Cytoplasmic tRNA 2-thiolation protein 2 (Ctu2), Mus musculus

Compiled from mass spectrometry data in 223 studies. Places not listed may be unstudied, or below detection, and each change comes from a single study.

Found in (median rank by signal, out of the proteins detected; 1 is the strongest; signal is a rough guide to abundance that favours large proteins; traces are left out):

lung adenocarcinoma cells: no. 1100 of 5500 (1 study)
activated CD4+ T cells: no. 1100 of 4600 (2 studies, 1000 to 1300)
reticulocytes: no. 1300 of 2500 (1 study)
induced regulatory T cells: no. 1600 of 3800 (1 study)
BMA3.1A7 cells: no. 2000 of 5500 (1 study)
B16-F10 cells: no. 2500 of 7400 (1 study)
activated B cells: no. 2700 of 7800 (2 studies, 2500 to 2900)
BV-2 cells: no. 2500 of 6200 (3 studies, 2300 to 3700)
immortalized macrophages: no. 2200 of 4900 (1 study)
leukemia stem cells: no. 2500 of 6100 (2 studies, 2300 to 2700)
Hepa 1-6 cells: no. 2600 of 6100 (2 studies, 2400 to 2700)
naive CD4+ T cells: no. 2100 of 4200 (2 studies, 2000 to 2300)
naive CD8+ T cells: no. 2300 of 4700 (2 studies, 2100 to 2600)
J774A.1 cells: no. 2700 of 5900 (1 study)
NSC-34 cells: no. 2800 of 6300 (1 study)
nucleus pulposus: no. 2300 of 4300 (1 study)
immortalized bone marrow-derived macrophages: no. 2500 of 5100 (3 studies, 2100 to 3000)
ML-1 cells: no. 3000 of 7000 (1 study)
Th17 cells: no. 2800 of 6000 (1 study)
IMG microglial cells: no. 3200 of 7700 (2 studies, 3100 to 3200)
activated splenocytes: no. 2500 of 5000 (1 study)
cytotoxic T cells: no. 2900 of 6600 (5 studies, 2600 to 3300)
somites: no. 3200 of 7500 (1 study)
astrocytes: no. 3100 of 6800 (2 studies, 1800 to 4300)
blood progenitor cells: no. 3400 of 8300 (1 study)
Neuro-2a cells: no. 3200 of 7200 (2 studies, 2100 to 4300)
preCFU-E bone marrow progenitors: no. 2500 of 4400 (1 study)
CD8+ T cells: no. 3100 of 6800 (9 studies, middle half 3000 to 3400)
heart: no. 3100 of 6500 (2 studies, 1200 to 5000)
anterior presomitic mesoderm: no. 3400 of 7500 (1 study)
N9 microglia: no. 3100 of 6300 (1 study)
midbrain: no. 2800 of 5100 (1 study)
spermatocytes: no. 3300 of 7000 (1 study)
paw skin: no. 3300 of 6900 (2 studies, 2400 to 4100)
retinal progenitor cells: no. 2700 of 4700 (1 study)
Pfa1 cells: no. 2500 of 4100 (1 study)
head: no. 3000 of 5800 (1 study)
MutuDC cells: no. 3200 of 6400 (1 study)
embryo head: no. 3500 of 7400 (1 study)
embryonic fibroblasts: no. 3400 of 6900 (11 studies, middle half 2600 to 3900)
morula: no. 2700 of 4300 (2 studies, 1800 to 3600)
testis: no. 3900 of 8900 (2 studies)
T-cell blasts: no. 2600 of 4100 (1 study)
liver sinusoidal endothelial cells: no. 3300 of 6500 (1 study)
posterior presomitic mesoderm: no. 3600 of 7400 (1 study)
embryonic stem cells: no. 3100 of 5500 (18 studies, middle half 2800 to 3300)
RAW264.7 cells: no. 3000 of 5300 (3 studies, 2400 to 3200)
CGR8 cells: no. 3300 of 6000 (1 study)
AML cells: no. 3200 of 5600 (1 study)
small cell lung cancer cells: no. 3300 of 5700 (1 study)
pancreas: no. 3800 of 7400 (2 studies, 3200 to 4300)
preMegE bone marrow progenitors: no. 2800 of 4200 (1 study)
spermatogonia: no. 3700 of 7300 (1 study)
peritoneal macrophages: no. 3600 of 6800 (1 study)
Th2 cells: no. 3700 of 7200 (2 studies, 2900 to 4600)
neuroblastoma tumor: no. 4000 of 8200 (2 studies, 3700 to 4400)
thymus: no. 4000 of 7900 (2 studies, 3900 to 4000)
Paneth cells: no. 3000 of 4600 (1 study)
pluripotent stem cells: no. 3800 of 7000 (1 study)
B cells: no. 3700 of 6800 (2 studies, 2900 to 4500)
embryo: no. 3500 of 5700 (1 study)
striatum: no. 3800 of 7000 (2 studies, 2900 to 4700)
Ba/F3 cells: no. 3500 of 5700 (1 study)
cerebral cortex: no. 4000 of 7500 (2 studies, 2600 to 5400)
spleen: no. 4200 of 8100 (7 studies, 3800 to 5100)
hypothalamus: no. 3900 of 7100 (2 studies, 3000 to 4800)
LM3 cells: no. 3500 of 5800 (1 study)
gastruloids: no. 3300 of 5000 (1 study)
spleen B cells: no. 3600 of 5900 (2 studies, 3500 to 3700)
bone marrow-derived macrophages: no. 3700 of 6300 (6 studies, 2700 to 4100)
MIN6 cells: no. 4300 of 8300 (1 study)
T cells: no. 4100 of 7400 (1 study)
Hoxb8 progenitor cells: no. 3300 of 4800 (1 study)
C2C12 cells: no. 3700 of 6100 (2 studies, 2900 to 4500)
neocortex: no. 3400 of 5100 (1 study)
bone marrow inflammatory monocytes: no. 3900 of 6700 (1 study)
round spermatids: no. 3700 of 6100 (2 studies, 3600 to 3900)
primary neurons: no. 4600 of 9200 (1 study)
hippocampus: no. 4000 of 7000 (6 studies, 2700 to 5200)
microglia: no. 4100 of 7000 (5 studies, 1300 to 5000)
dorsal root ganglion: no. 4600 of 8800 (2 studies, 4100 to 5100)
cultured microglia: no. 4100 of 7000 (1 study)
NIH-3T3 cells: no. 4000 of 6800 (3 studies, 2900 to 4500)
CD4+ T cells: no. 4100 of 7100 (5 studies, 3900 to 5000)
hepatoma cells: no. 4600 of 8600 (1 study)
ovary: no. 4400 of 7900 (1 study)
retina: no. 4000 of 6700 (4 studies, 3000 to 4100)
bone marrow: no. 4300 of 7600 (2 studies, 3900 to 4700)
pancreatic cancer organoids: no. 3500 of 5100 (1 study)
colon epithelial cells: no. 3900 of 6200 (2 studies, 2600 to 5300)
hematopoietic progenitor cells: no. 4100 of 6600 (1 study)
cortical astrocytes: no. 4100 of 6500 (1 study)
lung: no. 4600 of 8200 (4 studies, 3800 to 6200)
liver: no. 4200 of 6800 (21 studies, middle half 3400 to 4900)
mIMCD3 cells: no. 3800 of 5400 (1 study)
cortical neurons: no. 4200 of 6900 (3 studies, 3100 to 5300)
mast cells: no. 4100 of 6600 (1 study)
thalamus: no. 4800 of 8800 (1 study)
hippocampal neurons: no. 4600 of 8000 (1 study)
splenic red pulp macrophages: no. 4100 of 6400 (1 study)
spinal cord macrophages: no. 4800 of 8400 (1 study)
intestinal epithelial cells: no. 4500 of 7300 (1 study)
colon: no. 5100 of 9400 (2 studies, 5000 to 5200)
pancreatic islets: no. 4900 of 8500 (2 studies, 4100 to 5600)
fibroblasts: no. 4700 of 7900 (1 study)
brain: no. 4700 of 7700 (8 studies, middle half 3900 to 5700)
podocytes: no. 4600 of 7400 (1 study)
femur: no. 4300 of 6200 (1 study)
muscle stem cells: no. 4600 of 6900 (1 study)
lymph node T cells: no. 4700 of 7000 (1 study)
lung fibroblasts: no. 4800 of 7100 (1 study)
sciatic nerve: no. 4800 of 7100 (2 studies, 4700 to 4900)
gonadal white adipocytes: no. 5000 of 7600 (1 study)
kidney glomerulus: no. 5400 of 8800 (1 study)
kidney: no. 5300 of 8200 (3 studies, 4000 to 6300)
stomach: no. 5200 of 7700 (3 studies, 4900 to 5300)
glomeruli: no. 5900 of 9700 (1 study)
subcutaneous adipose tissue: no. 5700 of 8700 (1 study)
intestine: no. 5500 of 8000 (1 study)
visceral adipose tissue: no. 5800 of 8700 (1 study)

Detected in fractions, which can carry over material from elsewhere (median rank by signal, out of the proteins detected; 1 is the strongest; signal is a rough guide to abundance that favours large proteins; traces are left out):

hippocampus, cytosol: no. 880 of 7800 (1 study)
cerebral cortex, cytosol: no. 960 of 8200 (1 study)
cerebral cortex, synaptosomes: no. 1600 of 8100 (1 study)
hippocampus, synaptosomes: no. 1900 of 8100 (1 study)
bone marrow, cytoplasm: no. 2100 of 7300 (1 study)

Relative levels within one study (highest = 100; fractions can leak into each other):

paw skin 100, dorsal spinal cord 37, dorsal root ganglion 32, sciatic nerve 23
fractions of neural stem cells: cytosol 100, whole 59, nucleus 20

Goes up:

8-cell embryo vs 4-cell embryo [mouse oocytes and preimplantation embryos]: 2.7-fold (n=3)
activated vs naive [primary B cells from mouse lymph nodes]: 1.5-fold (n=3)
LPS and IL-4 (24 h) vs naive [CD19+ B cells sorted from lymph nodes of adult C57BL/6 mice]: 1.5-fold (n=3)
CD3/CD28 stimulation for 48 h vs not stimulated, Foxk1 knockout [CD8+ T cells from wild-type mice]: 1.7-fold (n=4)
2iL to serum/LIF for 1 day vs 2iL [mouse E14Tg2a embryonic stem cells]: 1.6-fold (n=3)
72 h vs 0 h [mouse embryonic stem cell-derived gastruloids]: 1.5-fold (n=3)
LPS (24 h) vs untreated [immortalized mouse macrophages (wild type)]: 1.6-fold (n=3)
hepatocyte-specific Atg7 knockout vs control [cytoplasmic fraction of livers from 3-month-old C57BL/6 mice]: 2.2-fold
Neisseria OMVs (50 µg/mL, 24 h) vs PBS [mouse macrophages in culture]: 1.5-fold (n=3)

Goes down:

Myc knockout vs control [splenic follicular B cells from mice, sorted and activated in culture with anti-IgM and IL-4 for 24 h]: 1.5-fold (n=3)
diet-induced obesity (high-fat diet) vs normal chow control [brown adipose tissue of adult male C57BL/6J mice]: quantified only in chow control (n=6)
CYLD-deficient vs wild-type, day 3 of reprogramming [mouse embryonic fibroblasts and early iPSC colonies during reprogramming with Yamanaka factors]: 3.3-fold (n=3)
CYLD-deficient vs wild-type, day 4 of reprogramming [mouse embryonic fibroblasts and early iPSC colonies during reprogramming with Yamanaka factors]: 1.9-fold (n=3)
Ctu1 knockout vs control, both DMSO [mouse EPP2 pancreatic cancer cells with doxycycline-induced Cas9]: 2.1-fold (n=5)
Ctu1 knockout vs control, both with 50 nM rapamycin [mouse EPP2 pancreatic cancer cells with doxycycline-induced Cas9]: 2.3-fold (n=5)
day 4 neutrophils vs day 0 progenitors, control cells [neutrophils differentiated from mouse Hoxb8 cells for 4 days vs mouse Hoxb8 cell-derived progenitors, before differentiation]: 2-fold (n=3)
p62 T352A knock-in vs p62 wild type, both with hepatocyte Atg7 knockout [cytoplasmic fraction of livers from 3-month-old C57BL/6 mice]: 1.6-fold
postnatal day 5 vs day 2 [oocytes isolated from mouse ovaries]: 2-fold (n=6)
Pkp2 conditional knockout vs control [right ventricle of mice]: 1.5-fold (n=5)
zygotene vs leptotene spermatocytes [sorted male germ cells from mouse testis]: 2.4-fold (n=3)

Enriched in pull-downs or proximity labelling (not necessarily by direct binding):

ATG7(2) pull-down vs empty vector pull-down [anti-FLAG pull-downs from Atg7 knockout mouse embryonic fibroblasts]: quantified only in ATG7(2) bait (n=3)
BIN1 isoform 1-TurboID vs cytosolic TurboID proximity labeling [streptavidin pull-downs of TurboID-biotinylated proteins from hippocampus-cortex of adult C57BL/6J mice expressing TurboID in neurons after 5 days of biotin in drinking water]: 2-fold (n=9)

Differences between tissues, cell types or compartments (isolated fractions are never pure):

MoVes vs large EVs [extracellular vesicles from mouse 4T1 breast cancer cells]: 4.7-fold lower (n=3)
kidney vs liver, ZT7 [Mus musculus nuclear extract]: 1.6-fold lower (n=3)
lung vs liver, ZT7 [Mus musculus nuclear extract]: 1.9-fold lower (n=3)
nucleus vs whole cell input [mouse neural stem cells]: 2.9-fold lower (n=4)
nucleus vs cytosol [mouse neural stem cells]: 5-fold lower (n=4)

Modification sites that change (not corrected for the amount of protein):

S200 phosphorylation (Q3U308): etoposide (0.5 µM, 4 h) vs untreated [mouse embryonic stem cells grown in SILAC medium]: 1.9-fold lower (n=2)